# Guanine nucleotide-binding protein G(I)/G(S)/G(O) subunit gamma-8 (Gng8), Mus musculus

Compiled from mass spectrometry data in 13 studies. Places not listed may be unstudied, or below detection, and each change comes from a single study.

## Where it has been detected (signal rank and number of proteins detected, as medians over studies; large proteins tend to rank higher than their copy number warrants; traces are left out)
* hypothalamus [no. 2500 of 6300 (3 studies, 1500 to 3800)]
* brain [no. 4300 of 7700 (6 studies, 3900 to 6000)]
* thalamus [no. 5700 of 8800 (1 study)]

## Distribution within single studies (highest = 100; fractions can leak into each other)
* olfactory bulb 100, tectum 45, septum 30, striatum 27, down to cerebellum 7

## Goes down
* Oat knockout vs heterozygous, in retina of Oat mutant mouse line: 1.6-fold (n=4)

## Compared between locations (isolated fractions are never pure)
* cranial vs spinal motor neurons, both untreated at 0 h, in Mus musculus: 5.5-fold higher (n=2)